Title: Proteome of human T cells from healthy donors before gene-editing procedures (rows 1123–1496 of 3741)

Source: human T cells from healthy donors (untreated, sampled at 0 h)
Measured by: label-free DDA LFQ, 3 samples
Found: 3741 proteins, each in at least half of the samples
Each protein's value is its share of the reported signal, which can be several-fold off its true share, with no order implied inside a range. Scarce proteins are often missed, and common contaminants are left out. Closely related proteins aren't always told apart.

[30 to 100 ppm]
gene name	protein
ABCD3	ATP-binding cassette sub-family D member 3
ABHD14B	Putative protein-lysine deacylase ABHD14B
ACADM	Medium-chain specific acyl-CoA dehydrogenase, mitochondrial
ACAT2	Acetyl-CoA acetyltransferase, cytosolic
ACSL4	Long-chain-fatty-acid--CoA ligase 4
ADGRE5	Adhesion G protein-coupled receptor E5
ADSL	Adenylosuccinate lyase
ADSS2	Adenylosuccinate synthetase isozyme 2
AGPS	Alkyldihydroxyacetonephosphate synthase, peroxisomal
AIMP1	Aminoacyl tRNA synthase complex-interacting multifunctional protein 1
AK3	GTP:AMP phosphotransferase AK3, mitochondrial
AK4	Adenylate kinase 4, mitochondrial
AKR1B1	Aldo-keto reductase family 1 member B1
ANXA4	Annexin A4
AP1B1	AP-1 complex subunit beta-1
AP1M1	AP-1 complex subunit mu-1
AP3B1	AP-3 complex subunit beta-1
APEH	Acylamino-acid-releasing enzyme
ARF4	ADP-ribosylation factor 4
ARF5	ADP-ribosylation factor 5
ARG2	Arginase-2, mitochondrial
ARHGAP1	Rho GTPase-activating protein 1
ARHGAP45	Rho GTPase-activating protein 45
ARL8A	ADP-ribosylation factor-like protein 8A
ARPC5L	Actin-related protein 2/3 complex subunit 5-like protein
ARPP19	cAMP-regulated phosphoprotein 19
ATP2A3	Sarcoplasmic/endoplasmic reticulum calcium ATPase 3
ATP5ME	ATP synthase F(0) complex subunit e, mitochondrial
ATP5MK	ATP synthase F(0) complex subunit k, mitochondrial
ATP6V1A	V-type proton ATPase catalytic subunit A
ATP6V1B2	V-type proton ATPase subunit B, brain isoform
BAG2	BAG family molecular chaperone regulator 2
BAX	Apoptosis regulator BAX
BMS1	Ribosome biogenesis protein BMS1 homolog
BOLA2	BolA-like protein 2
BOP1	Ribosome biogenesis protein BOP1
BORCS6	BLOC-1-related complex subunit 6
BRD4	Bromodomain-containing protein 4
BST2	Bone marrow stromal antigen 2
BTF3L4	Transcription factor BTF3 homolog 4
BYSL	Bystin
BZW2	eIF5-mimic protein 1
CAPN2	Calpain-2 catalytic subunit
CAPZA2	F-actin-capping protein subunit alpha-2
CBR1	Carbonyl reductase [NADPH] 1
CBX1	Chromobox protein homolog 1
CCAR1	Cell division cycle and apoptosis regulator protein 1
CCDC158	Coiled-coil domain-containing protein 158
CCDC47	PAT complex subunit CCDC47
CD247	T-cell surface glycoprotein CD3 zeta chain
CD53	Leukocyte surface antigen CD53
CD7	T-cell antigen CD7
CDK5RAP2	CDK5 regulatory subunit-associated protein 2
CDK5RAP3	CDK5 regulatory subunit-associated protein 3
CDKN2AIP	CDKN2A-interacting protein
CELF2	CUGBP Elav-like family member 2
CHCHD2/CHCHD2P9	Coiled-coil-helix-coiled-coil-helix domain-containing protein 2
CHD2	Chromodomain-helicase-DNA-binding protein 2
CHMP4A	Charged multivesicular body protein 4a
CIRBP	Cold-inducible RNA-binding protein
CLPB	Mitochondrial disaggregase
CLPX	ATP-dependent clpX-like chaperone, mitochondrial
CLUH	Clustered mitochondria protein homolog
CMPK1	UMP-CMP kinase
CNP	2',3'-cyclic-nucleotide 3'-phosphodiesterase
CNPY2	Canopy FGF signaling regulator 2
COPS2	COP9 signalosome complex subunit 2
COPS4	COP9 signalosome complex subunit 4
COX6C	Cytochrome c oxidase subunit 6C
COX7A2	Cytochrome c oxidase subunit 7A2, mitochondrial
CPNE1	Copine-1
CPOX	Oxygen-dependent coproporphyrinogen-III oxidase, mitochondrial
CPSF1	Cleavage and polyadenylation specificity factor subunit 1
CPSF2	Cleavage and polyadenylation specificity factor subunit 2
CPSF7	Cleavage and polyadenylation specificity factor subunit 7
CREB1	Cyclic AMP-responsive element-binding protein 1
CRIP1	Cysteine-rich protein 1
CSRP1	Cysteine and glycine-rich protein 1
CSTF2	Cleavage stimulation factor subunit 2
CYB5A	Cytochrome b5
DAD1	Dolichyl-diphosphooligosaccharide--protein glycosyltransferase subunit DAD1
DCTN1	Dynactin subunit 1
DDT/DDTL	D-dopachrome decarboxylase
DDX27	Probable ATP-dependent RNA helicase DDX27
DDX39A	ATP-dependent RNA helicase DDX39A
DDX42	ATP-dependent RNA helicase DDX42
DDX47	Probable ATP-dependent RNA helicase DDX47
DDX54	ATP-dependent RNA helicase DDX54
DDX56	Probable ATP-dependent RNA helicase DDX56
DENND3	DENN domain-containing protein 3
DGKA	Diacylglycerol kinase alpha
DHRS7	Dehydrogenase/reductase SDR family member 7
DHX30	ATP-dependent RNA helicase DHX30
DIABLO	Diablo IAP-binding mitochondrial protein
DIS3	Exosome complex exonuclease RRP44
DNAJA3	DnaJ homolog subfamily A member 3, mitochondrial
DNAJB1	DnaJ homolog subfamily B member 1
DNAJC7	DnaJ homolog subfamily C member 7
DNPEP	Aspartyl aminopeptidase
DNTTIP2	Deoxynucleotidyltransferase terminal-interacting protein 2
DOCK10	Dedicator of cytokinesis protein 10
DPYSL2	Dihydropyrimidinase-related protein 2
DRG1	Developmentally-regulated GTP-binding protein 1
DYNC1LI1	Cytoplasmic dynein 1 light intermediate chain 1
EED	Polycomb protein EED
EIF2A	Eukaryotic translation initiation factor 2A
EIF2AK2	Interferon-induced, double-stranded RNA-activated protein kinase
EIF3K	Eukaryotic translation initiation factor 3 subunit K
EIF5	Eukaryotic translation initiation factor 5
ELOB	Elongin-B
EML4	Echinoderm microtubule-associated protein-like 4
ENSA	Alpha-endosulfine
ETHE1	Persulfide dioxygenase ETHE1, mitochondrial
EXOSC10	Exosome complex component 10
EXOSC6	Exosome complex component MTR3
FAF2	FAS-associated factor 2
FBLL1	RNA 2'-O-methyltransferase FBLL1
FDXR	NADPH:adrenodoxin oxidoreductase, mitochondrial
FKBP8	Peptidyl-prolyl cis-trans isomerase FKBP8
FLOT1	Flotillin-1
FOSL2	Fos-related antigen 2
FYN/YES1	Tyrosine-protein kinase Fyn
GALM	Galactose mutarotase
GATAD2A	Transcriptional repressor p66-alpha
GBE1	1,4-alpha-glucan-branching enzyme
GBP5	Guanylate-binding protein 5
GDI1	Rab GDP dissociation inhibitor alpha
GEMIN5	Gem-associated protein 5
GFPT1	Glutamine--fructose-6-phosphate aminotransferase [isomerizing] 1
GHITM	Growth hormone-inducible transmembrane protein
GIGYF2	GRB10-interacting GYF protein 2
GK/GK3	Glycerol kinase
GNAI3	Guanine nucleotide-binding protein G(i) subunit alpha-3
GNAS	Guanine nucleotide-binding protein G(s) subunit alpha isoforms XLas
GNG2	Guanine nucleotide-binding protein G(I)/G(S)/G(O) subunit gamma-2
GNL3	Guanine nucleotide-binding protein-like 3
GOT1	Aspartate aminotransferase, cytoplasmic
GPD2	Glycerol-3-phosphate dehydrogenase, mitochondrial
GPS1	COP9 signalosome complex subunit 1
GRK2	Beta-adrenergic receptor kinase 1
GRSF1	G-rich sequence factor 1
GRWD1	Glutamate-rich WD repeat-containing protein 1
GSTK1	Glutathione S-transferase kappa 1
GYS1	Glycogen [starch] synthase, muscle
HBS1L	HBS1-like protein
HDAC7	Histone deacetylase 7
HTATSF1	17S U2 SnRNP complex component HTATSF1
IDH3B	Isocitrate dehydrogenase [NAD] subunit beta, mitochondrial
IGF2R	Cation-independent mannose-6-phosphate receptor
IK	Protein Red
IL4I1	L-amino-acid oxidase
JPT1	Jupiter microtubule associated homolog 1
JUNB	Transcription factor JunB
KATNA1	Katanin p60 ATPase-containing subunit A1
KCNAB2	Voltage-gated potassium channel subunit beta-2
KIF11	Kinesin-like protein KIF11
KPNA2	Importin subunit alpha-1
KPNA3	Importin subunit alpha-4
KRR1	KRR1 small subunit processome component homolog
LAMP1	Lysosome-associated membrane glycoprotein 1
LAMP2	Lysosome-associated membrane glycoprotein 2
LNPEP	Leucyl-cystinyl aminopeptidase
LRRC47	Leucine-rich repeat-containing protein 47
LSM2	U6 snRNA-associated Sm-like protein LSm2
LSM4	U6 snRNA-associated Sm-like protein LSm4
LYPLA2	Acyl-protein thioesterase 2
M0QYT0	RRM domain-containing protein
M6PR	Cation-dependent mannose-6-phosphate receptor
MAP2K1	Dual specificity mitogen-activated protein kinase kinase 1
MAPRE2	Microtubule-associated protein RP/EB family member 2
MAT2B	Methionine adenosyltransferase 2 subunit beta
MBNL1/MBNL2	Muscleblind-like protein 1
MCMBP	Mini-chromosome maintenance complex-binding protein
MDC1	Mediator of DNA damage checkpoint protein 1
MESD	LRP chaperone MESD
METAP1	Methionine aminopeptidase 1
MLEC	Malectin
MOGS	Mannosyl-oligosaccharide glucosidase
MPHOSPH10	U3 small nucleolar ribonucleoprotein protein MPP10
MRE11	Double-strand break repair protein MRE11
MRM1	rRNA methyltransferase 1, mitochondrial
MRPL11	Large ribosomal subunit protein uL11m
MTAP	S-methyl-5'-thioadenosine phosphorylase
MTCH2	Mitochondrial carrier homolog 2
MTX2	Metaxin-2
MYCBP	c-Myc-binding protein
MYO9B	Unconventional myosin-IXb
NAA10	N-alpha-acetyltransferase 10
NAA50	N-alpha-acetyltransferase 50
NCAPD2	Condensin complex subunit 1
NCBP1	Nuclear cap-binding protein subunit 1
NCDN	Neurochondrin
NCKAP1L	Nck-associated protein 1-like
NDRG1	Protein NDRG1
NDUFA5	NADH dehydrogenase [ubiquinone] 1 alpha subcomplex subunit 5
NDUFA9	NADH dehydrogenase [ubiquinone] 1 alpha subcomplex subunit 9, mitochondrial
NDUFB10	NADH dehydrogenase [ubiquinone] 1 beta subcomplex subunit 10
NDUFS2	NADH dehydrogenase [ubiquinone] iron-sulfur protein 2, mitochondrial
NDUFS6	NADH dehydrogenase [ubiquinone] iron-sulfur protein 6, mitochondrial
NDUFS7	NADH dehydrogenase [ubiquinone] iron-sulfur protein 7, mitochondrial
NDUFV2	NADH dehydrogenase [ubiquinone] flavoprotein 2, mitochondrial
NIPSNAP2	Protein NipSnap homolog 2
NOC2L	Nucleolar complex protein 2 homolog
NOC4L	Nucleolar complex protein 4 homolog
NOL6	Nucleolar protein 6
NPLOC4	Nuclear protein localization protein 4 homolog
NRAS	GTPase NRas
NSF	Vesicle-fusing ATPase
NUCKS1	Nuclear ubiquitous casein and cyclin-dependent kinase substrate 1
NUP107	Nuclear pore complex protein Nup107
NUP133	Nuclear pore complex protein Nup133
NUP54	Nucleoporin p54
NUSAP1	Nucleolar and spindle-associated protein 1
OCIAD1	OCIA domain-containing protein 1
OGT	UDP-N-acetylglucosamine--peptide N-acetylglucosaminyltransferase 110 kDa subunit
OSBPL8	Oxysterol-binding protein-related protein 8
OSBPL9	Oxysterol-binding protein-related protein 9
OSTF1	Osteoclast-stimulating factor 1
OTUB1	Ubiquitin thioesterase OTUB1
P4HA1	Prolyl 4-hydroxylase subunit alpha-1
PAFAH1B1	Platelet-activating factor acetylhydrolase IB subunit beta
PAIP1	Polyadenylate-binding protein-interacting protein 1
PC	Pyruvate carboxylase, mitochondrial
PCK2	Phosphoenolpyruvate carboxykinase [GTP], mitochondrial
PCNP	PEST proteolytic signal-containing nuclear protein
PDCD10	Programmed cell death protein 10
PDCD4	Programmed cell death protein 4
PDCD6	Programmed cell death protein 6
PDCL3	Phosducin-like protein 3
PES1	Pescadillo homolog
PFAS	Phosphoribosylformylglycinamidine synthase
PFDN1	Prefoldin subunit 1
PFDN2	Prefoldin subunit 2
PFDN5	Prefoldin subunit 5
PFDN6	Prefoldin subunit 6
PGM1	Phosphoglucomutase-1
PGM2	Phosphopentomutase
PGRMC1	Membrane-associated progesterone receptor component 1
PIP4K2A	Phosphatidylinositol 5-phosphate 4-kinase type-2 alpha
PITPNB	Phosphatidylinositol transfer protein beta isoform
PLCG1	1-phosphatidylinositol 4,5-bisphosphate phosphodiesterase gamma-1
PLRG1	Pleiotropic regulator 1
PNPT1	Polyribonucleotide nucleotidyltransferase 1, mitochondrial
POFUT1	GDP-fucose protein O-fucosyltransferase 1
POLG	DNA polymerase subunit gamma-1
POLR2E	DNA-directed RNA polymerases I, II, and III subunit RPABC1
PPIH	Peptidyl-prolyl cis-trans isomerase H
PPL	Periplakin
PPP1CB	Serine/threonine-protein phosphatase PP1-beta catalytic subunit
PPP1CC	Serine/threonine-protein phosphatase PP1-gamma catalytic subunit
PPP1R2/PPP1R2B	Protein phosphatase inhibitor 2
PPP2R2A	Serine/threonine-protein phosphatase 2A 55 kDa regulatory subunit B alpha isoform
PPP6R1	Serine/threonine-protein phosphatase 6 regulatory subunit 1
PRKAR1A	cAMP-dependent protein kinase type I-alpha regulatory subunit
PRKAR2A	cAMP-dependent protein kinase type II-alpha regulatory subunit
PRKCA	Protein kinase C alpha type
PRKRA	Interferon-inducible double-stranded RNA-dependent protein kinase activator A
PRMT5	Protein arginine N-methyltransferase 5
PRPF3	U4/U6 small nuclear ribonucleoprotein Prp3
PRPSAP2	Phosphoribosyl pyrophosphate synthase-associated protein 2
PRRC2A	Protein PRRC2A
PSMB3	Proteasome subunit beta type-3
PSMB6	Proteasome subunit beta type-6
PSMB7	Proteasome subunit beta type-7
PSMD14	26S proteasome non-ATPase regulatory subunit 14
PSMD4	26S proteasome non-ATPase regulatory subunit 4
PSMD5	26S proteasome non-ATPase regulatory subunit 5
PSMD9	26S proteasome non-ATPase regulatory subunit 9
PTGES2	Prostaglandin E synthase 2
PUM3	Pumilio homolog 3
PYCR2	Pyrroline-5-carboxylate reductase 2
PYGB	Glycogen phosphorylase, brain form
PYM1	Partner of Y14 and mago
Q6ZTK2	Putative uncharacterized protein LOC400499
RAB2A	Ras-related protein Rab-2A
RAD21	Double-strand-break repair protein rad21 homolog
RAE1	mRNA export factor RAE1
RALB	Ras-related protein Ral-B
RAVER1	Ribonucleoprotein PTB-binding 1
RBM15	RNA-binding protein 15
RBM17	Splicing factor 45
RFC1	Replication factor C subunit 1
RFC5	Replication factor C subunit 5
RNPS1	RNA-binding protein with serine-rich domain 1
RPF2	Ribosome production factor 2 homolog
RPL22L1	Ribosomal protein eL22-like
RPL36AL	Ribosomal protein eL42-like
RPRD1B	Regulation of nuclear pre-mRNA domain-containing protein 1B
RPS15	Small ribosomal subunit protein uS19
RPS29	Small ribosomal subunit protein uS14
RPS6KA3	Ribosomal protein S6 kinase alpha-3
RRS1	Ribosome biogenesis regulatory protein homolog
SART3	Spliceosome associated factor 3, U4/U6 recycling protein
SASH3	SAM and SH3 domain-containing protein 3
SCAMP3	Secretory carrier-associated membrane protein 3
SEC11A	Signal peptidase complex catalytic subunit SEC11A
SEC13	Protein SEC13 homolog
SEC24C	Protein transport protein Sec24C
SF3B4	Splicing factor 3B subunit 4
SF3B6	Splicing factor 3B subunit 6
SFXN3	Sideroflexin-3
SGPL1	Sphingosine-1-phosphate lyase 1
SH3BP1/BARGIN	SH3 domain-binding protein 1
SKIC8	Superkiller complex protein 8
SLAMF1	Signaling lymphocytic activation molecule
SLC25A11	Mitochondrial 2-oxoglutarate/malate carrier protein
SLC25A12	Electrogenic aspartate/glutamate antiporter SLC25A12, mitochondrial
SLC29A1	Equilibrative nucleoside transporter 1
SLFN5	Schlafen family member 5
SLTM	SAFB-like transcription modulator
SMAP	Small acidic protein
SMARCC1	SWI/SNF complex subunit SMARCC1
SMARCD2	SWI/SNF-related matrix-associated actin-dependent regulator of chromatin subfamily D member 2
SMNDC1	Survival of motor neuron-related-splicing factor 30
SMS	Spermine synthase
SMU1	WD40 repeat-containing protein SMU1
SNAP23	Synaptosomal-associated protein 23
SNRNP40	U5 small nuclear ribonucleoprotein 40 kDa protein
SNRPN/SNRPB	Small nuclear ribonucleoprotein-associated protein N
SNTB1	Beta-1-syntrophin
SNX9	Sorting nexin-9
SPCS2	Signal peptidase complex subunit 2
SRPK1	SRSF protein kinase 1
SSR1	Translocon-associated protein subunit alpha
STAG2	Cohesin subunit SA-2
STAU1	Double-stranded RNA-binding protein Staufen homolog 1
STT3B	Dolichyl-diphosphooligosaccharide--protein glycosyltransferase subunit STT3B
STX4	Syntaxin-4
STXBP2	Syntaxin-binding protein 2
SUCLA2	Succinate--CoA ligase [ADP-forming] subunit beta, mitochondrial
SUCLG1	Succinate--CoA ligase [ADP/GDP-forming] subunit alpha, mitochondrial
SUPT5H	Transcription elongation factor SPT5
SUPT6H	Transcription elongation factor SPT6
SYMPK	Symplekin
SYNE3	Nesprin-3
SYNGR2	Synaptogyrin-2
TAF15	TATA-binding protein-associated factor 2N
TAPBP	Tapasin
TBCB	Tubulin-folding cofactor B
TECR	Very-long-chain enoyl-CoA reductase
TERF2IP	Telomeric repeat-binding factor 2-interacting protein 1
THUMPD1	THUMP domain-containing protein 1
THYN1	Thymocyte nuclear protein 1
TIMM13	Mitochondrial import inner membrane translocase subunit Tim13
TM9SF2	Transmembrane 9 superfamily member 2
TMED5	Transmembrane emp24 domain-containing protein 5
TMX3	Protein disulfide-isomerase TMX3
TOMM22	Mitochondrial import receptor subunit TOM22 homolog
TOMM34	Mitochondrial import receptor subunit TOM34
TOMM40	Mitochondrial import receptor subunit TOM40 homolog
TRA2A	Transformer-2 protein homolog alpha
TRAF3IP3	TRAF3-interacting JNK-activating modulator
TRAPPC3	Trafficking protein particle complex subunit 3
TRIR	Telomerase RNA component interacting RNase
TRMT112	Multifunctional methyltransferase subunit TRM112-like protein
TUBB8	Tubulin beta-8 chain
TXNDC5	Thioredoxin domain-containing protein 5
TXNRD1	Thioredoxin reductase 1, cytoplasmic
UBQLN2	Ubiquilin-2
UBXN1	UBX domain-containing protein 1
UNC13D	Protein unc-13 homolog D
UQCRB	Cytochrome b-c1 complex subunit 7
USP9X/USP9Y	Ubiquitin carboxyl-terminal hydrolase 9X
UTP14A	U3 small nucleolar RNA-associated protein 14 homolog A
UTP20	Small subunit processome component 20 homolog
UTP3	Something about silencing protein 10
VAPB	Vesicle-associated membrane protein-associated protein B/C
WAS	Actin nucleation-promoting factor WAS
WDR18	WD repeat-containing protein 18
WDR3	WD repeat-containing protein 3
YBX3	Y-box-binding protein 3
ZC3H18	Zinc finger CCCH domain-containing protein 18
ZFR	Zinc finger RNA-binding protein
ZRANB2	Zinc finger Ran-binding domain-containing protein 2